Keratinocyte-associated transmembrane protein 2 (C13H5orf15), Gallus gallus

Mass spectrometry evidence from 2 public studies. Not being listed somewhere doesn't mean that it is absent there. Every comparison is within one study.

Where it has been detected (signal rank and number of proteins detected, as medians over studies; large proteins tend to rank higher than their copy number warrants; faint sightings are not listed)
midbrain  no. 2800 of 5800 (1 study)
chondrogenic micromass culture  no. 4000 of 5900 (1 study)

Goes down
chondrogenic micromass cultures from chicken embryonic limb bud chondroprogenitor cells; day 6 vs day 1 of chondrogenic culture: 1.7× (n=3)